Homo sapiens FNTA – Protein farnesyltransferase/geranylgeranyltransferase type-1 subunit alpha (entries 1 to 235 of 707)

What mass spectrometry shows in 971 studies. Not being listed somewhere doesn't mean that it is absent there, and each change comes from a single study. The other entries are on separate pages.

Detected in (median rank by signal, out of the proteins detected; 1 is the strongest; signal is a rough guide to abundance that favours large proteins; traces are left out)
- epithelium overlying fibroblastic foci	no. 370 of 2500 (1 study)
- small airway	no. 440 of 2600 (1 study)
- MNT-1 cells	no. 850 of 5800 (2 studies, 360 to 1300)
- placenta barrier model	no. 1100 of 7000 (1 study)
- lymphoma cell lines	no. 1300 of 9100 (1 study)
- mammary epithelial and breast cancer cell lines	no. 930 of 4300 (1 study)
- bone marrow mesenchymal stem cells	no. 1100 of 5500 (2 studies, 390 to 1800)
- choroid plexus organoids	no. 1200 of 6300 (1 study)
- aortic smooth muscle cells	no. 1100 of 5300 (1 study)
- intestinal epithelial cell monolayers	no. 1200 of 5500 (1 study)
- cultured breast cell line	no. 1500 of 6900 (1 study)
- skin organoid epidermis	no. 1500 of 7100 (1 study)
- pancreatic cancer cell lines	no. 1100 of 3500 (1 study)
- vertebra bone marrow	no. 1400 of 5400 (1 study)
- medulloblastoma tumor	no. 1700 of 8300 (1 study)
- jejunal mucosa	no. 1500 of 6400 (1 study)
- cancer-associated fibroblasts	no. 1600 of 6700 (2 studies, 1400 to 1700)
- honeycomb cyst airway	no. 1100 of 3500 (1 study)
- MOLM-13 cells	no. 1500 of 5800 (3 studies, 1400 to 1900)
- patient-derived tumoroids	no. 1600 of 6600 (1 study)
- lentoid bodies	no. 1900 of 8700 (1 study)
- 143B cells	no. 1400 of 4500 (1 study)
- CD4+CCR6+ T cells	no. 1500 of 5000 (1 study)
- esophagus	no. 1600 of 5800 (3 studies, 1100 to 2800)
- hESC-derived organoids	no. 1800 of 7200 (1 study)
- iPSC-derived microglia	no. 1700 of 6500 (3 studies, 1600 to 1800)
- cardiac microtissue	no. 1200 of 3300 (1 study)
- type 2 skeletal muscle fibers	no. 930 of 1900 (1 study)
- visceral adipose tissue	no. 850 of 1600 (1 study)
- cervical squamous cell carcinoma cells	no. 1700 of 6300 (1 study)
- Flp-In 293 cells	no. 1900 of 7700 (1 study)
- tear fluid	no. 1200 of 3000 (5 studies, 1000 to 1200)
- urothelial cells	no. 1900 of 7500 (1 study)
- UM-UC-3 cells	no. 1400 of 4100 (2 studies, 880 to 1900)
- stem cell-derived islets	no. 1500 of 4700 (1 study)
- liver endothelial cells	no. 2000 of 8400 (1 study)
- pancreatic islets	no. 1800 of 6900 (1 study)
- NB1 cells	no. 2000 of 8300 (2 studies, 1700 to 2300)
- urothelial cells (Homo sapiens with BK polyomavirus)	no. 1900 of 7500 (1 study)
- OECM-1 cells	no. 1800 of 6700 (1 study)
- cardiac endothelial cells	no. 2000 of 8400 (1 study)
- jejunal enterocytes	no. 1700 of 6200 (1 study)
- breast	no. 1900 of 7300 (1 study)
- pluripotent stem cells	no. 1700 of 5600 (1 study)
- CD34+ bone marrow cells	no. 1500 of 4100 (1 study)
- brainstem	no. 1400 of 4000 (1 study)
- MelJuSo cells	no. 1900 of 6700 (1 study)
- pancreatic duct-like organoids	no. 1600 of 5200 (2 studies, 1600 to 1700)
- mature monocyte-derived dendritic cells (Homo sapiens with human herpesvirus 2)	no. 1400 of 3800 (1 study)
- skull bone marrow	no. 1500 of 4300 (1 study)
- stratum corneum	no. 1400 of 3500 (1 study)
- RS4;11 cells	no. 1800 of 5800 (1 study)
- osteosarcoma cells	no. 1900 of 7100 (1 study)
- osteoblasts	no. 1900 of 7100 (1 study)
- endothelial colony forming cells	no. 2100 of 8300 (1 study)
- HEL cells	no. 1700 of 5500 (1 study)
- dermal lymphatic endothelial cells	no. 1600 of 4600 (1 study)
- DU145 cells	no. 1800 of 6200 (2 studies, 1700 to 2000)
- glioblastoma cells	no. 1700 of 5000 (6 studies, 860 to 2600)
- pancreatic tumor	no. 2100 of 8200 (2 studies, 1500 to 2700)
- naive pluripotent stem cells	no. 1500 of 4300 (1 study)
- EOL-1 cells	no. 1800 of 5900 (1 study)
- coronary artery endothelial cells	no. 1600 of 4700 (3 studies, 1000 to 2500)
- subcutaneous adipose tissue	no. 1500 of 3900 (3 studies, 820 to 1800)
- blood outgrowth endothelial cells	no. 2200 of 8300 (1 study)
- monocyte-derived mature dendritic cells (Homo sapiens with Human alphaherpesvirus 2)	no. 1500 of 3900 (1 study)
- medulloblastoma	no. 2100 of 7700 (2 studies, 1700 to 2500)
- synovial membrane	no. 2000 of 7000 (1 study)
- BEAS-2B cells	no. 1700 of 5100 (2 studies, 1500 to 1900)
- NALM-6 cells	no. 2200 of 8100 (1 study)
- brain endothelial cells	no. 2200 of 8500 (1 study)
- MV4-11 cells	no. 1900 of 6300 (6 studies, 1600 to 3000)
- bronchial epithelial cells (Homo sapiens with Severe acute respiratory syndrome-related coronavirus)	no. 1800 of 5400 (1 study)
- monocyte-derived macrophages	no. 1800 of 5700 (6 studies, 1100 to 4500)
- bronchial epithelial cells (Homo sapiens with Severe acute respiratory syndrome coronavirus 2)	no. 1800 of 5400 (1 study)
- germinal vesicle oocytes	no. 1900 of 6000 (1 study)
- jejunal enteroids	no. 2000 of 6700 (1 study)
- HCT-15 cells	no. 1900 of 5900 (2 studies, 1600 to 2100)
- macrophages	no. 1500 of 3600 (2 studies, 1200 to 1800)
- VM-Cub-1 cells	no. 1200 of 2400 (1 study)
- monocyte-derived mature dendritic cells	no. 1500 of 3900 (1 study)
- lung endothelial cells	no. 2200 of 8500 (1 study)
- AML cells	no. 1900 of 5800 (4 studies, 1700 to 3300)
- AML blasts	no. 1900 of 5800 (2 studies, 1800 to 1900)
- kidney tubular epithelial cells	no. 2300 of 9200 (1 study)
- RPE1 cells	no. 1700 of 4600 (3 studies, 1600 to 3900)
- synovial fibroblasts	no. 1900 of 6000 (1 study)
- colon cancer cells	no. 1900 of 6100 (1 study)
- naive B cells	no. 1400 of 3300 (2 studies, 730 to 2100)
- UT-7 cells	no. 1900 of 5900 (1 study)
- ME-1 cells	no. 1900 of 5800 (1 study)
- urinary bladder	no. 1700 of 4600 (1 study)
- teratoma	no. 1400 of 3400 (1 study)
- bronchoalveolar lavage fluid	no. 1100 of 1800 (1 study)
- giant cell tumor of bone cells	no. 2100 of 7000 (1 study)
- KG-1 cells	no. 1900 of 6000 (1 study)
- mitral valve	no. 1400 of 3000 (1 study)
- skull	no. 1600 of 4200 (2 studies, 870 to 2400)
- aortic endothelial cells	no. 2000 of 6100 (2 studies, 1900 to 2000)
- hTERT RPE-1 cells	no. 2200 of 7800 (2 studies, 2100 to 2400)
- neutrophils	no. 1400 of 3100 (4 studies, 760 to 1800)
- heart left ventricle	no. 2100 of 6800 (2 studies, 1900 to 2200)
- OVCAR-8 cells	no. 2000 of 6300 (2 studies, 2000 to 2100)
- prostate cancer organoids	no. 2100 of 7100 (1 study)
- H441 cells	no. 2200 of 7700 (2 studies)
- peripheral blood leukemia cells	no. 1900 of 5600 (3 studies, 1900 to 2600)
- meninges	no. 1400 of 3100 (1 study)
- articular chondrocytes	no. 2200 of 7200 (1 study)
- OKF6/TERT1 cells	no. 1600 of 4100 (1 study)
- BJ-5ta cells	no. 2000 of 6400 (1 study)
- WM239A cells	no. 2200 of 7200 (1 study)
- pelvis	no. 1900 of 5400 (1 study)
- stem cell-derived cardiomyocyte aggregates	no. 1600 of 4000 (1 study)
- HUVEC	no. 2100 of 6500 (5 studies, 1700 to 3700)
- leukemic stem/progenitor cells	no. 2300 of 7800 (1 study)
- type 1 skeletal muscle fibers	no. 1100 of 1900 (1 study)
- epidermis	no. 1300 of 2400 (2 studies, 850 to 1700)
- pancreatic β-like cell spheroids	no. 1200 of 2400 (1 study)
- mature monocyte-derived dendritic cells	no. 1600 of 3800 (1 study)
- right ventricle myocardium	no. 1300 of 2600 (1 study)
- paraganglioma	no. 1500 of 3500 (1 study)
- TEX cells	no. 2100 of 6800 (1 study)
- PL-21 cells	no. 2000 of 5700 (1 study)
- kidney endothelial cells	no. 2400 of 8500 (1 study)
- Merkel cell carcinoma xenograft tumor (Homo sapiens with Mus musculus)	no. 2700 of 11000 (1 study)
- HPAF-II cells	no. 1500 of 3400 (2 studies, 1200 to 1900)
- blood neutrophils	no. 1600 of 4000 (7 studies, 880 to 1900)
- colon submucosa/wall	no. 1400 of 3000 (1 study)
- iPSC-derived astrocytes (Homo sapiens with JC polyomavirus)	no. 2300 of 7600 (1 study)
- neural progenitor cells	no. 2100 of 6500 (4 studies, 550 to 3000)
- ocular surface	no. 1000 of 1600 (1 study)
- cholangiocytes	no. 2300 of 7500 (1 study)
- A549 cells (Homo sapiens with Influenza A virus)	no. 2200 of 7100 (4 studies, 2000 to 5000)
- trigeminal ganglion	no. 1300 of 2300 (1 study)
- A549 cells (Homo sapiens with Human adenovirus C serotype 5)	no. 2000 of 5600 (1 study)
- HEK293 Flp-In cells	no. 2400 of 8400 (1 study)
- MO3.13 cells	no. 1500 of 3200 (1 study)
- SKM-1 cells	no. 2100 of 6000 (1 study)
- colorectal cancer organoids	no. 2100 of 6300 (2 studies, 1800 to 2400)
- monocyte-derived mature dendritic cells (Homo sapiens with Human alphaherpesvirus 1)	no. 1700 of 3900 (1 study)
- HAP1 cells	no. 2300 of 7000 (12 studies, middle half 1800 to 2600)
- melanoma	no. 2300 of 7300 (3 studies, 2200 to 3500)
- SW480 cells	no. 2400 of 7900 (5 studies, 1800 to 2800)
- MM6 cells	no. 2100 of 5900 (1 study)
- JeKo-1 cells	no. 2000 of 5500 (1 study)
- induced neurons	no. 2200 of 6700 (4 studies, 1900 to 2800)
- vertebra	no. 2000 of 5700 (1 study)
- NCH82 cells	no. 1400 of 2600 (1 study)
- epithelial cells	no. 1500 of 2900 (1 study)
- KG-1a cells	no. 2100 of 6000 (1 study)
- mobilized peripheral blood CD34+ cells	no. 2500 of 8300 (1 study)
- iPSC-derived myoblasts	no. 2100 of 5700 (1 study)
- KM12SM cells	no. 2200 of 6700 (1 study)
- iPSC-derived cardiac cells	no. 2300 of 6800 (1 study)
- Ewing sarcoma cells	no. 2300 of 7300 (1 study)
- ReN-derived astrocytes	no. 1300 of 2300 (1 study)
- iPSC-derived neurons	no. 2300 of 6800 (6 studies, 1700 to 3900)
- LNCaP cells	no. 2200 of 6300 (5 studies, 1800 to 2900)
- midbrain organoids	no. 2200 of 6300 (1 study)
- mature monocyte-derived dendritic cells (Homo sapiens with human herpesvirus 1)	no. 1700 of 3800 (1 study)
- Capan-2 cells	no. 1900 of 4900 (1 study)
- Ewing sarcoma xenograft tumors (Homo sapiens with Mus musculus)	no. 2100 of 5600 (1 study)
- Mono-Mac-6 cells	no. 2100 of 6000 (1 study)
- U1 cells (Homo sapiens with Human immunodeficiency virus 1)	no. 2200 of 6400 (1 study)
- iPSC-derived neuronal cells	no. 2400 of 7600 (1 study)
- A549 cells (Homo sapiens with Influenza B virus)	no. 2000 of 5300 (1 study)
- Huh-7 Lunet cells	no. 1400 of 2700 (1 study)
- A673 cells	no. 2100 of 5900 (2 studies, 2000 to 2300)
- epidermis of skin equivalent	no. 1700 of 3700 (1 study)
- Tig120 fibroblasts	no. 1600 of 3500 (1 study)
- microglia	no. 2400 of 7200 (1 study)
- sputum	no. 1400 of 2600 (1 study)
- T47D cells	no. 1900 of 4800 (7 studies, 840 to 2600)
- BE(2)-C cells	no. 2400 of 7400 (1 study)
- tumor interstitial fluid	no. 1300 of 2200 (1 study)
- adrenal gland	no. 2300 of 6900 (2 studies, 1800 to 2900)
- A549 cells	no. 2300 of 6900 (21 studies, middle half 2000 to 2600)
- RD cells	no. 2500 of 7700 (2 studies, 1900 to 3100)
- nasal epithelium ALI culture	no. 1900 of 4300 (1 study)
- nasal epithelium ALI culture (Homo sapiens with Severe acute respiratory syndrome coronavirus 2)	no. 1900 of 4300 (1 study)
- 293T cells (Homo sapiens with Severe acute respiratory syndrome coronavirus 2)	no. 2500 of 7600 (1 study)
- skin	no. 1700 of 3600 (8 studies, middle half 1400 to 1900)
- neural stem cells	no. 2600 of 8400 (2 studies, 2200 to 3000)
- 293T cells	no. 2500 of 7600 (1 study)
- SW1710 cells	no. 1400 of 2500 (1 study)
- BT40 cells	no. 1900 of 4600 (1 study)
- memory T cells	no. 2100 of 5500 (1 study)
- MFM223 and MDA-MB-231 cells	no. 2400 of 6900 (1 study)
- myocardium	no. 1500 of 2800 (1 study)
- myoblasts	no. 1300 of 2000 (1 study)
- sperm	no. 2000 of 5000 (5 studies, 1300 to 2700)
- SaOS-2 cells	no. 2100 of 5400 (2 studies)
- thymus	no. 1600 of 3100 (1 study)
- SNU-C5 cells (Homo sapiens with Escherichia coli)	no. 2800 of 9100 (1 study)
- iPSC-derived cardiomyocytes	no. 2300 of 6100 (6 studies, 1400 to 3700)
- T-REx-293 cells	no. 2400 of 7100 (2 studies, 2200 to 2700)
- CD8+ T cells	no. 1500 of 2500 (2 studies, 880 to 2000)
- Ramos cells	no. 2200 of 5500 (4 studies, 1800 to 2200)
- frontal cortex	no. 2200 of 5500 (2 studies, 1400 to 2900)
- exocrine pancreas	no. 2200 of 5800 (2 studies, 1600 to 2800)
- adrenal medulla	no. 1400 of 2400 (1 study)
- THP-1 cells	no. 2200 of 5900 (13 studies, middle half 1700 to 2800)
- metastatic tumor	no. 1300 of 2100 (1 study)
- telencephalic organoids	no. 2200 of 5900 (1 study)
- KARPAS-45 cells	no. 1700 of 3400 (1 study)
- bronchial epithelial cells	no. 1800 of 3700 (3 studies, 1200 to 2000)
- limbal epithelial stem cells	no. 1900 of 4100 (1 study)
- pancreatic stellate cells	no. 1900 of 4200 (1 study)
- HaCaT cells	no. 2800 of 9000 (2 studies, 2500 to 3000)
- brown adipocytes	no. 1600 of 3100 (1 study)
- PC-3 cells	no. 2200 of 5800 (10 studies, middle half 1800 to 2700)
- left ventricle	no. 2100 of 5000 (5 studies, 1700 to 3300)
- MOLT-4 cells	no. 2200 of 5600 (2 studies, 2100 to 2300)
- BT-474 cells	no. 2200 of 5800 (4 studies, 1100 to 3800)
- LS180 cells	no. 3100 of 11000 (1 study)
- Jurkat cells	no. 2400 of 6500 (15 studies, middle half 2100 to 2600)
- skeletal muscle fibers	no. 1500 of 2400 (3 studies, 1300 to 1600)
- skeletal muscle	no. 1600 of 3100 (8 studies, middle half 1400 to 1900)
- 1321N1 cells	no. 3100 of 11000 (1 study)
- infrarenal aorta	no. 1400 of 2300 (1 study)
- THP-1 macrophages	no. 2100 of 4900 (7 studies, 1200 to 2700)
- MEG-01 cells	no. 2500 of 7300 (2 studies, 2200 to 2900)
- N/TERT keratinocytes	no. 2000 of 4700 (1 study)
- PLB-985 cells	no. 2300 of 5900 (1 study)
- prostate cancer cells	no. 2900 of 9600 (1 study)
- MM.1S cells	no. 2300 of 5900 (7 studies, 1700 to 3400)
- left ventricle myocardium	no. 1600 of 2700 (2 studies, 1400 to 1700)
- THP-1 macrophages (Homo sapiens with Vaccinia virus)	no. 2600 of 7200 (1 study)
- naive T cells	no. 2200 of 5400 (1 study)
- pelvis bone marrow	no. 2200 of 5500 (1 study)
- enteroids	no. 2400 of 6300 (1 study)
- hematopoietic stem cells	no. 1800 of 3500 (1 study)
- bone marrow mesenchymal stromal cells	no. 2100 of 4800 (2 studies, 2000 to 2200)
- LS1034 cells	no. 2700 of 7900 (1 study)
- iris	no. 1600 of 2800 (1 study)